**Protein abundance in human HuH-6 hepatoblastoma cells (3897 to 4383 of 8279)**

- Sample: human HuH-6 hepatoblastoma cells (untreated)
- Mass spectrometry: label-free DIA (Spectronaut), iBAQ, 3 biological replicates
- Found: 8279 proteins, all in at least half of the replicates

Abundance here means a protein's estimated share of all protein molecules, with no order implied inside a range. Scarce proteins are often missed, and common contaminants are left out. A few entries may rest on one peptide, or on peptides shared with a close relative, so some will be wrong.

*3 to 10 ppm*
symbol	accession	name
ABCB7	O75027	Iron-sulfur clusters transporter ABCB7, mitochondrial
ABHD16A	O95870	Phosphatidylserine lipase ABHD16A
ACOT11	Q8WXI4	Acyl-coenzyme A thioesterase 11
ACOX1	Q15067	Peroxisomal acyl-coenzyme A oxidase 1
ACTR5	Q9H9F9	Actin-related protein 5
ACY3	Q96HD9	N-acyl-aromatic-L-amino acid amidohydrolase (carboxylate-forming)
ACYP1	P07311	Acylphosphatase-1
AGPAT3	Q9NRZ7	1-acyl-sn-glycerol-3-phosphate acyltransferase gamma
AIRIM	Q9NX04	AFG2-interacting ribosome maturation factor
AKT2	P31751	RAC-beta serine/threonine-protein kinase
ALPL	P05186	Alkaline phosphatase, tissue-nonspecific isozyme
AMFR	Q9UKV5	E3 ubiquitin-protein ligase AMFR
ANAPC1	Q9H1A4	Anaphase-promoting complex subunit 1
ANAPC5	Q9UJX4	Anaphase-promoting complex subunit 5
ANK1	P16157	Ankyrin-1
ANKRD1	Q15327	Ankyrin repeat domain-containing protein 1
ANKRD28	O15084	Serine/threonine-protein phosphatase 6 regulatory ankyrin repeat subunit A
ANO10	Q9NW15	Anoctamin-10
ANO6	Q4KMQ2	Anoctamin-6
ANPEP	P15144	Aminopeptidase N
ANXA13	P27216	Annexin A13
AP1G2	O75843	AP-1 complex subunit gamma-like 2
ARFGEF1	Q9Y6D6	Brefeldin A-inhibited guanine nucleotide-exchange protein 1
ARHGAP12	Q8IWW6	Rho GTPase-activating protein 12
ARHGAP18	Q8N392	Rho GTPase-activating protein 18
ARHGAP35	Q9NRY4	Rho GTPase-activating protein 35
ARHGAP8	P85298	Rho GTPase-activating protein 8
ARHGEF7	Q14155	Rho guanine nucleotide exchange factor 7
ARL15	Q9NXU5	ADP-ribosylation factor-like protein 15
ARL4C	P56559	ADP-ribosylation factor-like protein 4C
ARMC8	Q8IUR7	Armadillo repeat-containing protein 8
ARPIN	Q7Z6K5	Arpin
ARSA	P15289	Arylsulfatase A
AS3MT	Q9HBK9	Arsenite methyltransferase
ATP11A	P98196	Phospholipid-transporting ATPase IH
ATPAF2	Q8N5M1	ATP synthase mitochondrial F1 complex assembly factor 2
ATRIP	Q8WXE1	ATR-interacting protein
B4GAT1	O43505	Beta-1,4-glucuronyltransferase 1
BCL7A	Q4VC05	B-cell CLL/lymphoma 7 protein family member A
BCL7C	Q8WUZ0	B-cell CLL/lymphoma 7 protein family member C
BCR	P11274	Breakpoint cluster region protein
BGN	P21810	Biglycan
BICD2	Q8TD16	Protein bicaudal D homolog 2
BID	P55957	BH3-interacting domain death agonist
BIN3	Q9NQY0	Bridging integrator 3
BIRC6	Q9NR09	Dual E2 ubiquitin-conjugating enzyme/E3 ubiquitin-protein ligase BIRC6
BLOC1S2	Q6QNY1	Biogenesis of lysosome-related organelles complex 1 subunit 2
BOLA3	Q53S33	BolA-like protein 3
BORCS5	Q969J3	BLOC-1-related complex subunit 5
BORCS6	Q96GS4	BLOC-1-related complex subunit 6
BRAT1	Q6PJG6	Integrator complex assembly factor BRAT1
BST2	Q10589	Bone marrow stromal antigen 2
BUD13	Q9BRD0	BUD13 homolog
C19orf25	Q9UFG5	UPF0449 protein C19orf25
C1GALT1	Q9NS00	Glycoprotein-N-acetylgalactosamine 3-beta-galactosyltransferase 1
C1orf198	Q9H425	Uncharacterized protein C1orf198
C2orf49	Q9BVC5	Ashwin
C8orf82	Q6P1X6	UPF0598 protein C8orf82
CAAP1	Q9H8G2	Caspase activity and apoptosis inhibitor 1
CADM1	Q9BY67	Cell adhesion molecule 1
CANT1	Q8WVQ1	Soluble calcium-activated nucleotidase 1
CASP10	Q92851	Caspase-10
CASP9	P55211	Caspase-9
CAVIN1	Q6NZI2	Caveolae-associated protein 1
CBL	P22681	E3 ubiquitin-protein ligase CBL
CCDC137	Q6PK04	Coiled-coil domain-containing protein 137
CCDC97	Q96F63	Coiled-coil domain-containing protein 97
CD320	Q9NPF0	CD320 antigen
CD46	P15529	Membrane cofactor protein
CD81	P60033	CD81 antigen
CDC40	O60508	Pre-mRNA-processing factor 17
CDKAL1	Q5VV42	Threonylcarbamoyladenosine tRNA methylthiotransferase
CENATAC	Q86UT8	Centrosomal AT-AC splicing factor
CEP131	Q9UPN4	Centrosomal protein of 131 kDa
CEP43	O95684	Centrosomal protein 43
CGNL1	Q0VF96	Cingulin-like protein 1
CHAC2	Q8WUX2	Glutathione-specific gamma-glutamylcyclotransferase 2
CHI3L1	P36222	Chitinase-3-like protein 1
CHMP7	Q8WUX9	Charged multivesicular body protein 7
CHUK	O15111	Inhibitor of nuclear factor kappa-B kinase subunit alpha
CIP2A	Q8TCG1	Protein CIP2A
CIT	O14578	Citron Rho-interacting kinase
CKMT1A	P12532	Creatine kinase U-type, mitochondrial
CLCC1	Q96S66	Chloride channel CLIC-like protein 1
CLPTM1L	Q96KA5	Lipid scramblase CLPTM1L
CMTM7	Q96FZ5	CKLF-like MARVEL transmembrane domain-containing protein 7
COG1	Q8WTW3	Conserved oligomeric Golgi complex subunit 1
COG4	Q9H9E3	Conserved oligomeric Golgi complex subunit 4
COL12A1	Q99715	Collagen alpha-1(XII) chain
COL4A2	P08572	Collagen alpha-2(IV) chain
COMMD9	Q9P000	COMM domain-containing protein 9
COMTD1	Q86VU5	Catechol O-methyltransferase domain-containing protein 1
COX11	Q9Y6N1	Cytochrome c oxidase assembly protein COX11, mitochondrial
COX17	Q14061	Cytochrome c oxidase copper chaperone
COX19	Q49B96	Cytochrome c oxidase assembly protein COX19
CPQ	Q9Y646	Carboxypeptidase Q
CRAT	P43155	Carnitine O-acetyltransferase
CRLF3	Q8IUI8	Cytokine receptor-like factor 3
CTHRC1	Q96CG8	Collagen triple helix repeat-containing protein 1
CTU2	Q2VPK5	Cytoplasmic tRNA 2-thiolation protein 2
CYB5R2	Q6BCY4	NADH-cytochrome b5 reductase 2
CYP20A1	Q6UW02	Cytochrome P450 20A1
D2HGDH	Q8N465	D-2-hydroxyglutarate dehydrogenase, mitochondrial
DBR1	Q9UK59	Lariat debranching enzyme
DCAF8	Q5TAQ9	DDB1- and CUL4-associated factor 8
DDX28	Q9NUL7	Probable ATP-dependent RNA helicase DDX28
DDX49	Q9Y6V7	Probable ATP-dependent RNA helicase DDX49
DDX55	Q8NHQ9	ATP-dependent RNA helicase DDX55
DENND1A	Q8TEH3	DENN domain-containing protein 1A
DESI1	Q6ICB0	Desumoylating isopeptidase 1
DHPS	P49366	Deoxyhypusine synthase
DIDO1	Q9BTC0	Death-inducer obliterator 1
DIP2B	Q9P265	Disco-interacting protein 2 homolog B
DNAJC17	Q9NVM6	DnaJ homolog subfamily C member 17
DNAJC5	Q9H3Z4	DnaJ homolog subfamily C member 5
DOHH	Q9BU89	Deoxyhypusine hydroxylase
DPH2	Q9BQC3	2-(3-amino-3-carboxypropyl)histidine synthase subunit 2
DTX3L	Q8TDB6	E3 ubiquitin-protein ligase DTX3L
ECD	O95905	Protein ecdysoneless homolog
EEFSEC	P57772	Selenocysteine-specific elongation factor
EFHD1	Q9BUP0	EF-hand domain-containing protein D1
EGLN1	Q9GZT9	Egl nine homolog 1
EI24	O14681	Etoposide-induced protein 2.4 homolog
EIF1AY	O14602	Eukaryotic translation initiation factor 1A, Y-chromosomal
EIF2D	P41214	Eukaryotic translation initiation factor 2D
ELP2	Q6IA86	Elongator complex protein 2
ENDOG	Q14249	Endonuclease G, mitochondrial
ERCC3	P19447	General transcription and DNA repair factor IIH helicase/translocase subunit XPB
ERI1	Q8IV48	3'-5' exoribonuclease 1
ERLEC1	Q96DZ1	Endoplasmic reticulum lectin 1
ESRP1	Q6NXG1	Epithelial splicing regulatory protein 1
EXOC5	O00471	Exocyst complex component 5
EYA3	Q99504	Protein phosphatase EYA3
FAHD1	Q6P587	Oxaloacetate tautomerase FAHD1, mitochondrial
FAIM	Q9NVQ4	Fas apoptotic inhibitory molecule 1
FAM114A2	Q9NRY5	Protein FAM114A2
FAM241B	Q96D05	Protein FAM241B
FAM83H	Q6ZRV2	Protein FAM83H
FAM91A1	Q658Y4	Protein FAM91A1
FASTKD2	Q9NYY8	FAST kinase domain-containing protein 2, mitochondrial
FBXO3	Q9UK99	F-box only protein 3
FBXO30	Q8TB52	F-box only protein 30
FHOD1	Q9Y613	FH1/FH2 domain-containing protein 1
FKBP14	Q9NWM8	Peptidyl-prolyl cis-trans isomerase FKBP14
FLVCR1	Q9Y5Y0	Choline/ethanolamine transporter FLVCR1
FNBP4	Q8N3X1	Formin-binding protein 4
FRA10AC1	Q70Z53	Protein FRA10AC1
FUNDC2	Q9BWH2	FUN14 domain-containing protein 2
FXN	Q16595	Frataxin, mitochondrial
GAK	O14976	Cyclin-G-associated kinase
GALNT1	Q10472	Polypeptide N-acetylgalactosaminyltransferase 1
GALNT10	Q86SR1	Polypeptide N-acetylgalactosaminyltransferase 10
GALT	P07902	Galactose-1-phosphate uridylyltransferase
GASK1B	Q6UWH4	Golgi-associated kinase 1B
GATB	O75879	Glutamyl-tRNA(Gln) amidotransferase subunit B, mitochondrial
GCAT	O75600	2-amino-3-ketobutyrate coenzyme A ligase, mitochondrial
GCC2	Q8IWJ2	GRIP and coiled-coil domain-containing protein 2
GCSH	P23434	Glycine cleavage system H protein, mitochondrial
GEMIN4	P57678	Gem-associated protein 4
GJA1	P17302	Gap junction alpha-1 protein
GLYCTK	Q8IVS8	Glycerate kinase
GOLPH3L	Q9H4A5	Golgi phosphoprotein 3-like
GPATCH11	Q8N954	G patch domain-containing protein 11
GPC6	Q9Y625	Glypican-6
GPN3	Q9UHW5	GPN-loop GTPase 3
GPX1	P07203	Glutathione peroxidase 1
GPX2	P18283	Glutathione peroxidase 2
GPX4	P36969	Phospholipid hydroperoxide glutathione peroxidase GPX4
GRB10	Q13322	Growth factor receptor-bound protein 10
GRK2	P25098	Beta-adrenergic receptor kinase 1
GSTM4	Q03013	Glutathione S-transferase Mu 4
GTF2A1	P52655	Transcription initiation factor IIA subunit 1
GTF2A2	P52657	Transcription initiation factor IIA subunit 2
GTF2E1	P29083	General transcription factor IIE subunit 1
GTF2H3	Q13889	General transcription factor IIH subunit 3
GTPBP6	O43824	Putative GTP-binding protein 6
GUF1	Q8N442	Translation factor GUF1, mitochondrial
HACD2	Q6Y1H2	Very-long-chain (3R)-3-hydroxyacyl-CoA dehydratase 2
HACL1	Q9UJ83	2-hydroxyacyl-CoA lyase 1
HDAC7	Q8WUI4	Histone deacetylase 7
HEATR3	Q7Z4Q2	HEAT repeat-containing protein 3
HECTD3	Q5T447	E3 ubiquitin-protein ligase HECTD3
HINT3	Q9NQE9	Adenosine 5'-monophosphoramidase HINT3
HJURP	Q8NCD3	Holliday junction recognition protein
HLTF	Q14527	Helicase-like transcription factor
HPS5	Q9UPZ3	BLOC-2 complex member HPS5
HSP90AA4P	Q58FG1	Putative heat shock protein HSP 90-alpha A4
HSP90AA5P	Q58FG0	Putative heat shock protein HSP 90-alpha A5
HSPA13	P48723	Heat shock 70 kDa protein 13
HYI	Q5T013	Putative hydroxypyruvate isomerase
HYPK	Q9NX55	Huntingtin-interacting protein K
IFRD1	O00458	Interferon-related developmental regulator 1
INAVA	Q3KP66	Innate immunity activator protein
INCENP	Q9NQS7	Inner centromere protein
INTS11	Q5TA45	Integrator complex subunit 11
INTS3	Q68E01	Integrator complex subunit 3
IRF2BP1	Q8IU81	Interferon regulatory factor 2-binding protein 1
ISCA1	Q9BUE6	Iron-sulfur cluster assembly 1 homolog, mitochondrial
ISG20	Q96AZ6	Interferon-stimulated gene 20 kDa protein
ITGB5	P18084	Integrin beta-5
ITM2C	Q9NQX7	Integral membrane protein 2C
ITPK1	Q13572	Inositol-tetrakisphosphate 1-kinase
ITSN1	Q15811	Intersectin-1
JUND	P17535	Transcription factor JunD
KANSL3	Q9P2N6	KAT8 regulatory NSL complex subunit 3
KAT7	O95251	Histone acetyltransferase KAT7
KCMF1	Q9P0J7	E3 ubiquitin-protein ligase KCMF1
KCT2	Q8NC54	Keratinocyte-associated transmembrane protein 2
KDELR3	O43731	ER lumen protein-retaining receptor 3
KIF15	Q9NS87	Kinesin-like protein KIF15
KIF1B	O60333	Kinesin-like protein KIF1B
KIF20A	O95235	Kinesin-like protein KIF20A
KNOP1	Q1ED39	Lysine-rich nucleolar protein 1
KRI1	Q8N9T8	Protein KRI1 homolog
LAGE3	Q14657	EKC/KEOPS complex subunit LAGE3
LCN15	Q6UWW0	Lipocalin-15
LDB1	Q86U70	LIM domain-binding protein 1
LGALS8	O00214	Galectin-8
LPCAT3	Q6P1A2	Lysophospholipid acyltransferase 5
LRCH4	O75427	Leucine-rich repeat and calponin homology domain-containing protein 4
LRRC15	Q8TF66	Leucine-rich repeat-containing protein 15
LRRC57	Q8N9N7	Leucine-rich repeat-containing protein 57
LYN	P07948	Tyrosine-protein kinase Lyn
MAEA	Q7L5Y9	E3 ubiquitin-protein transferase MAEA
MAN1A2	O60476	Mannosyl-oligosaccharide 1,2-alpha-mannosidase IB
MAN2B1	O00754	Lysosomal alpha-mannosidase
MAP1B	P46821	Microtubule-associated protein 1B
MAP2K7	O14733	Dual specificity mitogen-activated protein kinase kinase 7
MAPK9	P45984	Mitogen-activated protein kinase 9
MAPKAPK3	Q16644	MAP kinase-activated protein kinase 3
MAX	P61244	Protein max
MCAM	P43121	Cell surface glycoprotein MUC18
MCRIP2	Q9BUT9	MAPK regulated corepressor interacting protein 2
MED4	Q9NPJ6	Mediator of RNA polymerase II transcription subunit 4
MEPCE	Q7L2J0	7SK snRNA methylphosphate capping enzyme
MIA3	Q5JRA6	Transport and Golgi organization protein 1 homolog
MICALL1	Q8N3F8	MICAL-like protein 1
MIOS	Q9NXC5	GATOR2 complex protein MIOS
MKLN1	Q9UL63	Muskelin
MKRN2	Q9H000	E3 ubiquitin-protein ligase makorin-2
MPP1	Q00013	55 kDa erythrocyte membrane protein
MPRIP	Q6WCQ1	Myosin phosphatase Rho-interacting protein
MRM1	Q6IN84	rRNA methyltransferase 1, mitochondrial
MRPL32	Q9BYC8	Large ribosomal subunit protein bL32m
MRPS18C	Q9Y3D5	Small ribosomal subunit protein bS18m
MRTFB	Q9ULH7	Myocardin-related transcription factor B
MTA1	Q13330	Metastasis-associated protein MTA1
MTCL2	O94964	Microtubule cross-linking factor 2
MTOR	P42345	Serine/threonine-protein kinase mTOR
MTPAP	Q9NVV4	Poly(A) RNA polymerase, mitochondrial
MTR	Q99707	Methionine synthase
MVP	Q14764	Major vault protein
MXRA8	Q9BRK3	Matrix remodeling-associated protein 8
NCBP2AS2	Q69YL0	Protein NCBP2AS2
NDE1	Q9NXR1	Nuclear distribution protein nudE homolog 1
NEDD1	Q8NHV4	Protein NEDD1
NEMF	O60524	Ribosome quality control complex subunit NEMF
NES	P48681	Nestin
NEXN	Q0ZGT2	Nexilin
NGLY1	Q96IV0	Peptide-N(4)-(N-acetyl-beta-glucosaminyl)asparagine amidase
NHSL3	Q9P206	NHS-like protein 3
NLRP7	Q8WX94	NACHT, LRR and PYD domains-containing protein 7
NOA1	Q8NC60	Nitric oxide-associated protein 1
NOL12	Q9UGY1	Nucleolar protein 12
NPR2	P20594	Atrial natriuretic peptide receptor 2
NUDT15	Q9NV35	Nucleotide triphosphate diphosphatase NUDT15
NUDT3	O95989	Diphosphoinositol polyphosphate phosphohydrolase 1
NUDT8	Q8WV74	Mitochondrial coenzyme A diphosphatase NUDT8
NUP188	Q5SRE5	Nucleoporin NUP188
NUP42	O15504	Nucleoporin NUP42
OGFOD3	Q6PK18	2-oxoglutarate and iron-dependent oxygenase domain-containing protein 3
ORC2	Q13416	Origin recognition complex subunit 2
ORC5	O43913	Origin recognition complex subunit 5
ORC6	Q9Y5N6	Origin recognition complex subunit 6
ORMDL3	Q8N138	ORM1-like protein 3
OS9	Q13438	Protein OS-9
OSBPL2	Q9H1P3	Oxysterol-binding protein-related protein 2
PACS1	Q6VY07	Phosphofurin acidic cluster sorting protein 1
PALS1	Q8N3R9	Protein PALS1
PARL	Q9H300	Presenilin-associated rhomboid-like protein, mitochondrial
PARP14	Q460N5	Protein mono-ADP-ribosyltransferase PARP14
PARS2	Q7L3T8	Probable proline--tRNA ligase, mitochondrial
PDK1	Q15118	[Pyruvate dehydrogenase (acetyl-transferring)] kinase isozyme 1, mitochondrial
PDK3	Q15120	[Pyruvate dehydrogenase (acetyl-transferring)] kinase isozyme 3, mitochondrial
PDLIM4	P50479	PDZ and LIM domain protein 4
PDRG1	Q9NUG6	p53 and DNA damage-regulated protein 1
PDXP	Q96GD0	Chronophin
PEDS1	A5PLL7	Plasmanylethanolamine desaturase 1
PHACTR4	Q8IZ21	Phosphatase and actin regulator 4
PHF14	O94880	PHD finger protein 14
PHF23	Q9BUL5	PHD finger protein 23
PHLDA3	Q9Y5J5	Pleckstrin homology-like domain family A member 3
PHYH	O14832	Phytanoyl-CoA dioxygenase, peroxisomal
PHYHD1	Q5SRE7	Phytanoyl-CoA dioxygenase domain-containing protein 1
PIP4K2A	P48426	Phosphatidylinositol 5-phosphate 4-kinase type-2 alpha
PIP5K1A	Q99755	Phosphatidylinositol 4-phosphate 5-kinase type-1 alpha
PLA2G15	Q8NCC3	Lysosomal phospholipase A and acyltransferase
PLEKHF2	Q9H8W4	Pleckstrin homology domain-containing family F member 2
PLXNA1	Q9UIW2	Plexin-A1
PM20D2	Q8IYS1	Xaa-Arg dipeptidase
PML	P29590	Protein PML
PNKP	Q96T60	Bifunctional polynucleotide phosphatase/kinase
POGZ	Q7Z3K3	Pogo transposable element with ZNF domain
POLB	P06746	DNA polymerase beta
POLR1B	Q9H9Y6	DNA-directed RNA polymerase I subunit RPA2
POLR1F	Q3B726	DNA-directed RNA polymerase I subunit RPA43
POLR2I	P36954	DNA-directed RNA polymerase II subunit RPB9
POLR3C	Q9BUI4	DNA-directed RNA polymerase III subunit RPC3
POLR3F	Q9H1D9	DNA-directed RNA polymerase III subunit RPC6
POLR3K	Q9Y2Y1	DNA-directed RNA polymerase III subunit RPC10
POMK	Q9H5K3	Protein O-mannose kinase
POMP	Q9Y244	Proteasome maturation protein
PPCDC	Q96CD2	Phosphopantothenoylcysteine decarboxylase
PPFIBP1	Q86W92	Liprin-beta-1
PPP1R18	Q6NYC8	Phostensin
PPP1R21	Q6ZMI0	Protein phosphatase 1 regulatory subunit 21
PPP3CB	P16298	Serine/threonine-protein phosphatase 2B catalytic subunit beta isoform
PPP4R3A	Q6IN85	Serine/threonine-protein phosphatase 4 regulatory subunit 3A
PPP6R1	Q9UPN7	Serine/threonine-protein phosphatase 6 regulatory subunit 1
PRKAR1B	P31321	cAMP-dependent protein kinase type I-beta regulatory subunit
PRNP	P04156	Major prion protein
PROM1	O43490	Prominin-1
PRORP	O15091	Mitochondrial ribonuclease P catalytic subunit
PTAR1	Q7Z6K3	Protein prenyltransferase alpha subunit repeat-containing protein 1
PTGR2	Q8N8N7	Prostaglandin reductase 2
PTPRF	P10586	Receptor-type tyrosine-protein phosphatase F
PTRH1	Q86Y79	Peptidyl-tRNA hydrolase
PTS	Q03393	6-pyruvoyl tetrahydrobiopterin synthase
PUS7L	Q9H0K6	Pseudouridylate synthase PUS7L
PVR	P15151	Poliovirus receptor
QPCTL	Q9NXS2	Glutaminyl-peptide cyclotransferase-like protein
QRSL1	Q9H0R6	Glutamyl-tRNA(Gln) amidotransferase subunit A, mitochondrial
QTRT2	Q9H974	Queuine tRNA-ribosyltransferase accessory subunit 2
RAB29	O14966	Ras-related protein Rab-7L1
RAB3IL1	Q8TBN0	Guanine nucleotide exchange factor for Rab-3A
RAB8B	Q92930	Ras-related protein Rab-8B
RABGEF1	Q9UJ41	Rab5 GDP/GTP exchange factor
RAD51AP1	Q96B01	RAD51-associated protein 1
RAF1	P04049	RAF proto-oncogene serine/threonine-protein kinase
RALBP1	Q15311	RalA-binding protein 1
RARS2	Q5T160	Probable arginine--tRNA ligase, mitochondrial
RBM12B	Q8IXT5	RNA-binding protein 12B
RBM6	P78332	RNA-binding protein 6
RBMX2	Q9Y388	RNA-binding motif protein, X-linked 2
RCOR3	Q9P2K3	REST corepressor 3
REPS1	Q96D71	RalBP1-associated Eps domain-containing protein 1
RFT1	Q96AA3	Man(5)GlcNAc(2)-PP-dolichol translocation protein RFT1
RFTN1	Q14699	Raftlin
RFWD3	Q6PCD5	E3 ubiquitin-protein ligase RFWD3
RHOT1	Q8IXI2	Mitochondrial Rho GTPase 1
RHOT2	Q8IXI1	Mitochondrial Rho GTPase 2
RIOK1	Q9BRS2	Serine/threonine-protein kinase RIO1
RLIG1	Q8N999	RNA ligase 1
RMI2	Q96E14	RecQ-mediated genome instability protein 2
RNF113A	O15541	E3 ubiquitin-protein ligase RNF113A
RNF5	Q99942	E3 ubiquitin-protein ligase RNF5
RNGTT	O60942	mRNA-capping enzyme
ROCK1	Q13464	Rho-associated protein kinase 1
RPL26L1	Q9UNX3	Ribosomal protein uL24-like
RPRD2	Q5VT52	Regulation of nuclear pre-mRNA domain-containing protein 2
RPS4Y1	P22090	Small ribosomal subunit protein eS4, Y isoform 1
RSRC1	Q96IZ7	Serine/Arginine-related protein 53
RTN3	O95197	Reticulon-3
RUSF1	Q96GQ5	RUS family member 1
SAAL1	Q96ER3	Protein SAAL1
SCAF11	Q99590	Protein SCAF11
SCAF4	O95104	SR-related and CTD-associated factor 4
SCAMP1	O15126	Secretory carrier-associated membrane protein 1
SCLY	Q96I15	Selenocysteine lyase
SCML2	Q9UQR0	Sex comb on midleg-like protein 2
SCRN2	Q96FV2	Secernin-2
SDAD1	Q9NVU7	Protein SDA1 homolog
SDCBP2	Q9H190	Syntenin-2
SDE2	Q6IQ49	Splicing regulator SDE2
SDSL	Q96GA7	Serine dehydratase-like
SEC11C	Q9BY50	Signal peptidase complex catalytic subunit SEC11C
SEL1L	Q9UBV2	Protein sel-1 homolog 1
SELENOH	Q8IZQ5	Selenoprotein H
SELENOS	Q9BQE4	Selenoprotein S
SFSWAP	Q12872	Splicing factor, suppressor of white-apricot homolog
SFXN4	Q6P4A7	Sideroflexin-4
SH3KBP1	Q96B97	SH3 domain-containing kinase-binding protein 1
SIRPA	P78324	Tyrosine-protein phosphatase non-receptor type substrate 1
SIRT5	Q9NXA8	NAD-dependent protein deacylase sirtuin-5, mitochondrial
SKA1	Q96BD8	SKA complex subunit 1
SKA3	Q8IX90	Spindle and kinetochore-associated protein 3
SKIC3	Q6PGP7	Superkiller complex protein 3
SLC25A32	Q9H2D1	Solute carrier family 25 member 32
SMAD4	Q13485	Mothers against decapentaplegic homolog 4
SMARCD2	Q92925	SWI/SNF-related matrix-associated actin-dependent regulator of chromatin subfamily D member 2
SMARCD3	Q6STE5	SWI/SNF-related matrix-associated actin-dependent regulator of chromatin subfamily D member 3
SMPDL3B	Q92485	Acid sphingomyelinase-like phosphodiesterase 3b
SNX7	Q9UNH6	Sorting nexin-7
SOAT1	P35610	Sterol O-acyltransferase 1
SPATS2	Q86XZ4	Spermatogenesis-associated serine-rich protein 2
SPC25	Q9HBM1	Kinetochore protein Spc25
SPDL1	Q96EA4	Protein Spindly
SPINK1	P00995	Serine protease inhibitor Kazal-type 1
SPPL2A	Q8TCT8	Signal peptide peptidase-like 2A
SPRYD7	Q5W111	SPRY domain-containing protein 7
SQOR	Q9Y6N5	Sulfide:quinone oxidoreductase, mitochondrial
SRSF4	Q08170	Serine/arginine-rich splicing factor 4
STAG2	Q8N3U4	Cohesin subunit SA-2
STAMBPL1	Q96FJ0	AMSH-like protease
STARD7	Q9NQZ5	StAR-related lipid transfer protein 7, mitochondrial
STAT6	P42226	Signal transducer and activator of transcription 6
STEAP3	Q658P3	Metalloreductase STEAP3
STK25	O00506	Serine/threonine-protein kinase 25
STK35	Q8TDR2	Serine/threonine-protein kinase 35
STRIP1	Q5VSL9	Striatin-interacting protein 1
STX18	Q9P2W9	Syntaxin-18
STX4	Q12846	Syntaxin-4
SUN1	O94901	SUN domain-containing protein 1
SVIL	O95425	Supervillin
TAF12	Q16514	Transcription initiation factor TFIID subunit 12
TAF7	Q15545	Transcription initiation factor TFIID subunit 7
TAX1BP1	Q86VP1	Tax1-binding protein 1
TBC1D17	Q9HA65	TBC1 domain family member 17
TBC1D22A	Q8WUA7	TBC1 domain family member 22A
TBC1D5	Q92609	TBC1 domain family member 5
TBL1X	O60907	F-box-like/WD repeat-containing protein TBL1X
TBP	P20226	TATA-box-binding protein
TBPL1	P62380	TATA box-binding protein-like 1
TDP2	O95551	Tyrosyl-DNA phosphodiesterase 2
TDRD7	Q8NHU6	Tudor domain-containing protein 7
TDRKH	Q9Y2W6	Tudor and KH domain-containing protein
TDRP	Q86YL5	Testis development-related protein
TEAD1	P28347	Transcriptional enhancer factor TEF-1
TELO2	Q9Y4R8	Telomere length regulation protein TEL2 homolog
TIMM17A	Q99595	Mitochondrial import inner membrane translocase subunit Tim17-A
TINAGL1	Q9GZM7	Tubulointerstitial nephritis antigen-like
TJAP1	Q5JTD0	Tight junction-associated protein 1
TMBIM1	Q969X1	Protein lifeguard 3
TMEM263	Q8WUH6	Transmembrane protein 263
TMEM68	Q96MH6	DGAT1/2-independent enzyme synthesizing storage lipids
TMLHE	Q9NVH6	Trimethyllysine dioxygenase, mitochondrial
TMTC3	Q6ZXV5	Protein O-mannosyl-transferase TMTC3
TOM1L1	O75674	TOM1-like protein 1
TOP3B	O95985	DNA topoisomerase 3-beta-1
TOR1B	O14657	Torsin-1B
TOX4	O94842	TOX high mobility group box family member 4
TPM2	P07951	Tropomyosin beta chain
TPPP3	Q9BW30	Tubulin polymerization-promoting protein family member 3
TRABD	Q9H4I3	TraB domain-containing protein
TRIM24	O15164	Transcription intermediary factor 1-alpha
TRIM26	Q12899	Tripartite motif-containing protein 26
TRIM27	P14373	Zinc finger protein RFP
TRIM32	Q13049	E3 ubiquitin-protein ligase TRIM32
TRMT1L	Q7Z2T5	tRNA (guanine(27)-N(2))-dimethyltransferase
TRMT5	Q32P41	tRNA (guanine(37)-N(1))-methyltransferase
TRMU	O75648	Mitochondrial tRNA-specific 2-thiouridylase 1
TRUB2	O95900	Pseudouridylate synthase TRUB2, mitochondrial
TSPAN13	O95857	Tetraspanin-13
TSPAN3	O60637	Tetraspanin-3
TSR2	Q969E8	Pre-rRNA-processing protein TSR2 homolog
TTC5	Q8N0Z6	Tetratricopeptide repeat protein 5
TUBGCP3	Q96CW5	Gamma-tubulin complex component 3
TUFT1	Q9NNX1	Tuftelin
UBR7	Q8N806	Putative E3 ubiquitin-protein ligase UBR7
UBXN6	Q9BZV1	UBX domain-containing protein 6
UHRF1	Q96T88	E3 ubiquitin-protein ligase UHRF1
UXT	Q9UBK9	Protein UXT
VPS11	Q9H270	Vacuolar protein sorting-associated protein 11 homolog
VPS51	Q9UID3	Vacuolar protein sorting-associated protein 51 homolog
VPS72	Q15906	Vacuolar protein sorting-associated protein 72 homolog
WAPL	Q7Z5K2	Wings apart-like protein homolog
WBP4	O75554	WW domain-binding protein 4
WDHD1	O75717	WD repeat and HMG-box DNA-binding protein 1
WDR3	Q9UNX4	WD repeat-containing protein 3
WDR48	Q8TAF3	WD repeat-containing protein 48
WFS1	O76024	Wolframin
WTAP	Q15007	Pre-mRNA-splicing regulator WTAP
XPO7	Q9UIA9	Exportin-7
YEATS4	O95619	YEATS domain-containing protein 4
ZBTB8OS	Q8IWT0	Protein archease
ZC3H18	Q86VM9	Zinc finger CCCH domain-containing protein 18
ZC3H4	Q9UPT8	Zinc finger CCCH domain-containing protein 4
ZC3HAV1L	Q96H79	Zinc finger CCCH-type antiviral protein 1-like
ZFAND6	Q6FIF0	AN1-type zinc finger protein 6
ZGPAT	Q8N5A5	Zinc finger CCCH-type with G patch domain-containing protein
ZMYM3	Q14202	Zinc finger MYM-type protein 3
ZMYND8	Q9ULU4	MYND-type zinc finger-containing chromatin reader ZMYND8
ZNF346	Q9UL40	Zinc finger protein 346
ZNF579	Q8NAF0	Zinc finger protein 579
ZNF830	Q96NB3	Zinc finger protein 830
ZNHIT2	Q9UHR6	Zinc finger HIT domain-containing protein 2
ZNHIT6	Q9NWK9	Box C/D snoRNA protein 1